## Cancer/testis antigen family 45 member A10 (CT45A10) in Homo sapiens

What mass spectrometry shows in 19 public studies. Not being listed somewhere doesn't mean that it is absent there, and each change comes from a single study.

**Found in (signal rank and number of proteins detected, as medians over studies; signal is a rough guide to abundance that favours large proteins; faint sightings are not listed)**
OCI-AML2 cells | rank 1300 of 4400 (2 studies, 930 to 1700)
K562 cells | rank 1900 of 6900 (7 studies, 980 to 4100)
GSC456 glioblastoma stem cells | rank 2800 of 7000 (1 study)
giant cell tumor of bone cells | rank 2900 of 7000 (1 study)
MOLM-13 cells | rank 2700 of 5800 (1 study)
AMO-1 cells | rank 2900 of 5300 (1 study)
OVCAR-8 cells | rank 3200 of 6000 (1 study)
acute myeloid leukemia cells | rank 2700 of 4300 (1 study)
1321N1 cells | rank 4700 of 11000 (1 study)
Ishikawa cells | rank 4000 of 6800 (1 study)
SNU-423 cells | rank 3900 of 6600 (1 study)
HEK293T cells | rank 4500 of 8100 (1 study)
SD-1 cells | rank 3900 of 5700 (1 study)
LS180 cells | rank 6500 of 11000 (1 study)

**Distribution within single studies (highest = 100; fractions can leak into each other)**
OCI-AML2 cells 100, MOLM-13 cells 44, SD-1 cells 19

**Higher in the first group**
chronic BRAF-inhibitor resistant vs parental, both DMSO-treated — human K029A melanoma cells — 10-fold (n=3)
pitavastatin plus GGPP vs pitavastatin alone, in BRAF-inhibitor resistant cells — human K029A melanoma cells — 1.3-fold (n=3)

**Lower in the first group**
imatinib-resistant ImR vs parental K562, both drug-free — human K562 chronic myeloid leukemia cells and their imatinib-resistant derivative ImR — 2.6-fold (n=4)